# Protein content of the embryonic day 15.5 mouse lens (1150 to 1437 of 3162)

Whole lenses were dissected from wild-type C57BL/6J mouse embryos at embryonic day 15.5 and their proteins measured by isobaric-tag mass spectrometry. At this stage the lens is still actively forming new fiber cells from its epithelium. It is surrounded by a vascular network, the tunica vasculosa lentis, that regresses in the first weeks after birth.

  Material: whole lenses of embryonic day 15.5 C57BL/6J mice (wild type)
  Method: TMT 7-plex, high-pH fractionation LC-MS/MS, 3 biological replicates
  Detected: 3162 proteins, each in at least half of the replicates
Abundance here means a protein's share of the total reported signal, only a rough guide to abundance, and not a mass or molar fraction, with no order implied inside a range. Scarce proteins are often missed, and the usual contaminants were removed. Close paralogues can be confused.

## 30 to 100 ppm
Aarsd1 (Alanyl-tRNA editing protein Aarsd1); Abcf2 (ATP-binding cassette sub-family F member 2); Acadl (Long-chain specific acyl-CoA dehydrogenase, mitochondrial); Acads (Short-chain specific acyl-CoA dehydrogenase, mitochondrial); Acin1 (Apoptotic chromatin condensation inducer in the nucleus); Actr10 (Actin-related protein 10); Adi1 (Acireductone dioxygenase); Agfg1 (Arf-GAP domain and FG repeat-containing protein 1); Anxa7 (Annexin A7); Apoa4 (Apolipoprotein A-IV); Asns (Asparagine synthetase [glutamine-hydrolyzing]); Atp5mg (ATP synthase F(0) complex subunit g, mitochondrial); Atp6v1h (V-type proton ATPase subunit H); Atxn2/Atxn2l (Ataxin-2); Atxn2l (Ataxin-2-like protein); Bag6 (Large proline-rich protein BAG6); Blvra (Biliverdin reductase A); Bpgm (Bisphosphoglycerate mutase); Camk2g/Camk2d (Calcium/calmodulin-dependent protein kinase type II subunit gamma); Capns1 (Calpain small subunit 1); Capza2 (F-actin-capping protein subunit alpha-2); Cbx1 (Chromobox protein homolog 1); Ccar2 (Cell cycle and apoptosis regulator protein 2); Cd2ap (CD2-associated protein); Celf2/Celf1 (CUGBP Elav-like family member 2); Chmp1b1 (Charged multivesicular body protein 1B1); Chmp2a (Charged multivesicular body protein 2a); Chmp5 (Charged multivesicular body protein 5); Ciapin1 (Anamorsin); Clint1 (Clathrin interactor 1).
Cltb (Clathrin light chain B); Clu (Clusterin); Cmpk1 (UMP-CMP kinase); Cnpy2 (Protein canopy homolog 2); Comt (Catechol O-methyltransferase); Cope (Coatomer subunit epsilon); Cox5a (Cytochrome c oxidase subunit 5A, mitochondrial); Cox7c (Cytochrome c oxidase subunit 7C, mitochondrial); Cpne3/Cpne7 (Copine-3); Crkl (Crk-like protein); Cryz (Quinone oxidoreductase); Csnk2b (Casein kinase II subunit beta); Cstf2/Cstf2t (Cleavage stimulation factor subunit 2); Ctnna2 (Catenin alpha-2); Ctnnd2 (Catenin delta-2); Ctsb (Cathepsin B); Cul2 (Cullin-2); Dcps (m7GpppX diphosphatase); Dcun1d1 (DCN1-like protein 1); Ddx21 (Nucleolar RNA helicase 2); Ddx46 (Probable ATP-dependent RNA helicase DDX46); Dhrs1 (Dehydrogenase/reductase SDR family member 1); Dkk3 (Dickkopf-related protein 3); Dlat (Dihydrolipoyllysine-residue acetyltransferase component of pyruvate dehydrogenase complex, mitochondrial); Dnajc3 (DnaJ homolog subfamily C member 3); Dync1li2 (Cytoplasmic dynein 1 light intermediate chain 2); Ecpas (Proteasome adapter and scaffold protein ECM29); Erp44 (Endoplasmic reticulum resident protein 44); Fam98b/Fam98a (Protein FAM98B); Fermt2 (Fermitin family homolog 2).
Fnta (Protein farnesyltransferase/geranylgeranyltransferase type-1 subunit alpha); Fstl1 (Follistatin-related protein 1); Gfpt1 (Glutamine--fructose-6-phosphate aminotransferase [isomerizing] 1); Gldc (Glycine dehydrogenase (decarboxylating), mitochondrial); Glrx5 (Glutaredoxin-related protein 5, mitochondrial); Gorasp2 (Golgi reassembly-stacking protein 2); Got1 (Aspartate aminotransferase, cytoplasmic); Gsk3a/Gsk3b (Glycogen synthase kinase-3 alpha); Gstm2 (Glutathione S-transferase Mu 2); Gsto1 (Glutathione S-transferase omega-1); Gyg1 (Glycogenin-1); Hagh (Hydroxyacylglutathione hydrolase, mitochondrial); Hcfc1 (Host cell factor 1); Hexb (Beta-hexosaminidase subunit beta); Hibch (3-hydroxyisobutyryl-CoA hydrolase, mitochondrial); Hm13 (Signal peptide peptidase); Hmgn3 (High mobility group nucleosome-binding domain-containing protein 3); Hnrnph1 (Heterogeneous nuclear ribonucleoprotein H); Hnrnpul2 (Heterogeneous nuclear ribonucleoprotein U-like protein 2); Hspbp1 (Hsp70-binding protein 1); Htatsf1 (17S U2 SnRNP complex component HTATSF1); Ilk (Scaffold protein ILK); Impa1 (Inositol monophosphatase 1); Jag1 (Protein jagged-1); Klc4/Klc2 (Kinesin light chain 4); Lamc1 (Laminin subunit gamma-1); Larp1 (La-related protein 1); Lonp1 (Lon protease homolog, mitochondrial); Magoh (Protein mago nashi homolog); Map1s (Microtubule-associated protein 1S).
Map6 (Microtubule-associated protein 6); Mcm5 (DNA replication licensing factor MCM5); Mcm7 (DNA replication licensing factor MCM7); Mesd (LRP chaperone MESD); Mettl26 (Methyltransferase-like 26); Mia3 (Transport and Golgi organization protein 1 homolog); Msra (Mitochondrial peptide methionine sulfoxide reductase); Mtdh (Protein LYRIC); Myef2 (Myelin expression factor 2); Myg1 (MYG1 exonuclease); Naa10 (N-alpha-acetyltransferase 10); Naxe (NAD(P)H-hydrate epimerase); Ndufa13 (NADH dehydrogenase [ubiquinone] 1 alpha subcomplex subunit 13); Ndufa9 (NADH dehydrogenase [ubiquinone] 1 alpha subcomplex subunit 9, mitochondrial); Ndufs1 (NADH-ubiquinone oxidoreductase 75 kDa subunit, mitochondrial); Ndufs7 (NADH dehydrogenase [ubiquinone] iron-sulfur protein 7, mitochondrial); Ndufv1 (NADH dehydrogenase [ubiquinone] flavoprotein 1, mitochondrial); Nhlrc2 (NHL repeat-containing protein 2); Nipsnap2 (Protein NipSnap homolog 2); Nit2 (Omega-amidase NIT2); Nsf (Vesicle-fusing ATPase); Nub1 (NEDD8 ultimate buster 1); Nudt16l1 (Tudor-interacting repair regulator protein); Nudt21 (Cleavage and polyadenylation specificity factor subunit 5); Nudt5 (ADP-sugar pyrophosphatase); Ociad1 (OCIA domain-containing protein 1); Ogfr (Opioid growth factor receptor); Optn (Optineurin); Ostf1 (Osteoclast-stimulating factor 1); Oxsr1/Stk39 (Serine/threonine-protein kinase OSR1).
Pacsin2 (Protein kinase C and casein kinase substrate in neurons protein 2); Pafah1b2 (Platelet-activating factor acetylhydrolase IB subunit alpha2); Pcp4 (Calmodulin regulator protein PCP4); Pcyox1 (Prenylcysteine oxidase 1); Pdcd4 (Programmed cell death protein 4); Pdhb (Pyruvate dehydrogenase E1 component subunit beta, mitochondrial); Pex19 (Peroxisomal biogenesis factor 19); Pfas (Phosphoribosylformylglycinamidine synthase); Pgrmc1/Pgrmc2 (Membrane-associated progesterone receptor component 1); Pls3 (Plastin-3); Pmpcb/Uqcrc1 (Mitochondrial-processing peptidase subunit beta); Ppil1 (Peptidyl-prolyl cis-trans isomerase-like 1); Ppm1b (Protein phosphatase 1B); Ppm1f (Protein phosphatase 1F); Ppm1g (Protein phosphatase 1G); Ppp1r1a (Protein phosphatase 1 regulatory subunit 1A); Ppp2ca (Serine/threonine-protein phosphatase 2A catalytic subunit alpha isoform); Prdx4 (Peroxiredoxin-4); Prpsap1/Prpsap2 (Phosphoribosyl pyrophosphate synthase-associated protein 1); Psmd5 (26S proteasome non-ATPase regulatory subunit 5); Psmd9 (26S proteasome non-ATPase regulatory subunit 9); Psme4 (Proteasome activator complex subunit 4); Ptpru (Receptor-type tyrosine-protein phosphatase U); Purb (Transcriptional regulator protein Pur-beta); Pxdn (Peroxidasin homolog); Qdpr (Dihydropteridine reductase); Rab18 (Ras-related protein Rab-18); Rad23a (UV excision repair protein RAD23 homolog A); Rai14 (Ankycorbin); Rbm14 (RNA-binding protein 14).
Rbm25 (RNA-binding protein 25); Rbm3 (RNA-binding protein 3); Rbm38 (RNA-binding protein 38); Rbm8a (RNA-binding protein 8A); Reep5 (Receptor expression-enhancing protein 5); Ric8a (Chaperone Ric-8A); Rnf114 (E3 ubiquitin-protein ligase RNF114); Rnf123/Eif5 (E3 ubiquitin-protein ligase RNF123); Rnpep (Aminopeptidase B); Rufy3 (Protein RUFY3); Sacm1l (Phosphatidylinositol-3-phosphatase SAC1); Safb (Scaffold attachment factor B1); Sarnp (SAP domain-containing ribonucleoprotein); Scd2 (Stearoyl-CoA desaturase 2); Scpep1 (Retinoid-inducible serine carboxypeptidase); Sec16a (Protein transport protein Sec16A); Sec61a1 (Protein transport protein Sec61 subunit alpha isoform 1); Septin11 (Septin-11); Serpinc1 (Antithrombin-III); Sf1 (Splicing factor 1); Sf3a3 (Splicing factor 3A subunit 3); Sh3glb1/Sh3glb2 (Endophilin-B1); Skt (Sickle tail protein); Smarce1 (SWI/SNF-related matrix-associated actin-dependent regulator of chromatin subfamily E member 1); Sms (Spermine synthase); Snap47 (Synaptosomal-associated protein 47); Snrpa1 (U2 small nuclear ribonucleoprotein A'); Snrpd3 (Small nuclear ribonucleoprotein Sm D3); Snrpg (Small nuclear ribonucleoprotein G); Snx18 (Sorting nexin-18).
Spcs2 (Signal peptidase complex subunit 2); Srprb (Signal recognition particle receptor subunit beta); Srsf5 (Serine/arginine-rich splicing factor 5); Ssr2 (Translocon-associated protein subunit beta); Stk26/Stk24 (Serine/threonine-protein kinase 26); Stt3a (Dolichyl-diphosphooligosaccharide--protein glycosyltransferase subunit STT3A); Tagln2 (Transgelin-2); Tcerg1 (Transcription elongation regulator 1); Tfam (Transcription factor A, mitochondrial); Tmed9/Tmed4 (Transmembrane emp24 domain-containing protein 9); Tnpo3 (Transportin-3); Tnrc6b (Trinucleotide repeat-containing gene 6B protein); Top1 (DNA topoisomerase 1); Trappc3 (Trafficking protein particle complex subunit 3); Tsnax (Translin-associated protein X); Ttll12 (Tubulin--tyrosine ligase-like protein 12); Txndc12 (Thioredoxin domain-containing protein 12); Txndc17 (Thioredoxin domain-containing protein 17); Uba3 (NEDD8-activating enzyme E1 catalytic subunit); Ube2h (Ubiquitin-conjugating enzyme E2 H); Ube3a (Ubiquitin-protein ligase E3A); Ubl4a (Ubiquitin-like protein 4A); Ubqln1/Ubqln2 (Ubiquilin-1); Ubxn1 (UBX domain-containing protein 1); Ufm1 (Ubiquitin-fold modifier 1); Umps (Uridine 5'-monophosphate synthase); Uqcrq (Cytochrome b-c1 complex subunit 8); Urod (Uroporphyrinogen decarboxylase); Usp4 (Ubiquitin carboxyl-terminal hydrolase 4); Vdac3 (Non-selective voltage-gated ion channel VDAC3).
Wdr82 (WD repeat-containing protein 82); Wipi1 (WD repeat domain phosphoinositide-interacting protein 1); Wnk1 (Serine/threonine-protein kinase WNK1); Zranb2 (Zinc finger Ran-binding domain-containing protein 2); Zwint (Outer kinetochore KNL1 complex subunit ZWINT).

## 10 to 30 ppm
Abi2 (Abl interactor 2); Adam10 (Disintegrin and metalloproteinase domain-containing protein 10); Adss2 (Adenylosuccinate synthetase isozyme 2); Akr1e2 (1,5-anhydro-D-fructose reductase); Akt1 (RAC-alpha serine/threonine-protein kinase); Akt3/Akt1 (RAC-gamma serine/threonine-protein kinase); Ap2s1 (AP-2 complex subunit sigma); Arl2 (ADP-ribosylation factor-like protein 2); Atp6v1f (V-type proton ATPase subunit F); Brk1 (Protein BRICK1).
Casp3 (Caspase-3); Cdk5rap3 (CDK5 regulatory subunit-associated protein 3); Clasp1 (CLIP-associating protein 1); Coasy (Bifunctional coenzyme A synthase); Cp (Ceruloplasmin); Cpsf6 (Cleavage and polyadenylation specificity factor subunit 6); Cyp51a1 (Lanosterol 14-alpha demethylase); Dock5 (Dedicator of cytokinesis protein 5); Erlin2 (Erlin-2); Fbl (rRNA 2'-O-methyltransferase fibrillarin).
Fkbp10 (Peptidyl-prolyl cis-trans isomerase FKBP10); Fkbp2 (Peptidyl-prolyl cis-trans isomerase FKBP2); Gaa (Lysosomal alpha-glucosidase); Gnb2 (Guanine nucleotide-binding protein G(I)/G(S)/G(T) subunit beta-2); Hebp2 (Heme-binding protein 2); Hmox1 (Heme oxygenase 1); Hnrnpll (Heterogeneous nuclear ribonucleoprotein L-like); Hspg2 (Basement membrane-specific heparan sulfate proteoglycan core protein); Ipo8 (Importin-8); Ist1 (IST1 homolog).
Lypla2 (Acyl-protein thioesterase 2); Map2k3/Map2k6 (Dual specificity mitogen-activated protein kinase kinase 3); Mlec (Malectin); Mtch2 (Mitochondrial carrier homolog 2); Mtco2 (Cytochrome c oxidase subunit 2); Mxra7 (Matrix-remodeling-associated protein 7); Napg (Gamma-soluble NSF attachment protein); Nmt2/Nmt1 (Glycylpeptide N-tetradecanoyltransferase 2); Nol3 (Nucleolar protein 3); Nudt2 (Bis(5'-nucleosyl)-tetraphosphatase [asymmetrical]).
Nup155 (Nuclear pore complex protein Nup155); Nup50 (Nuclear pore complex protein Nup50); Paip1 (Polyadenylate-binding protein-interacting protein 1); Pdlim5 (PDZ and LIM domain protein 5); Pgm3 (Phosphoacetylglucosamine mutase); Pgrmc2 (Membrane-associated progesterone receptor component 2); Plod3 (Multifunctional procollagen lysine hydroxylase and glycosyltransferase LH3); Ppp1r14b (Protein phosphatase 1 regulatory subunit 14B); Pura (Transcriptional activator protein Pur-alpha); Rheb (GTP-binding protein Rheb).
Sdk2 (Protein sidekick-2); Setd3 (Actin-histidine N-methyltransferase); Setd7 (Histone-lysine N-methyltransferase SETD7); Sfrp1 (Secreted frizzled-related protein 1); Sh3gl1 (Endophilin-A2); Skic8 (Superkiller complex protein 8); Smap (Small acidic protein); Smap1 (Stromal membrane-associated protein 1); Smu1 (WD40 repeat-containing protein SMU1); Smyd5 (Protein-lysine N-trimethyltransferase SMYD5).
Snrpd1 (Small nuclear ribonucleoprotein Sm D1); Sod2 (Superoxide dismutase [Mn], mitochondrial); Sra1 (Steroid receptor RNA activator 1); Srp68 (Signal recognition particle subunit SRP68); Stat1 (Signal transducer and activator of transcription 1); Strip1 (Striatin-interacting protein 1); Tnpo2 (Transportin-2); Trip12 (E3 ubiquitin-protein ligase TRIP12); Tubb3/Tubb6 (Tubulin beta-3 chain); Txndc9 (Thioredoxin domain-containing protein 9).
Ubl5 (Ubiquitin-like protein 5); Wdr77 (Methylosome protein WDR77); Xpo5 (Exportin-5).